# TIFAB TRAF-interacting protein with FHA domain-containing protein B in Homo sapiens [Q6ZNK6]

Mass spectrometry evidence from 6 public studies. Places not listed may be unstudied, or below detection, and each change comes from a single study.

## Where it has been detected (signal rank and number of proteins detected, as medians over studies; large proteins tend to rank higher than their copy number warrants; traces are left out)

MV4-11 cells; rank 2700 of 7400 (3 studies, 2600 to 3300)

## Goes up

day 60 vs day 5 of maturation, wild type [human iPSC-derived cardiomyocytes]: quantified only in WT day 60 flat (n=3)
1000 nM PTN vs untreated [human iPSC-derived microglia-like cells]: 1.8-fold (n=4)

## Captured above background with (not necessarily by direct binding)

wild-type (0 h) CK1α pull-down vs CK1α knockout [anti-CK1α immunoprecipitates from human cultured cells]: 2.5-fold (n=4)
wild-type (2 h) CK1α pull-down vs CK1α knockout [anti-CK1α immunoprecipitates from human cultured cells]: 2.6-fold (n=4)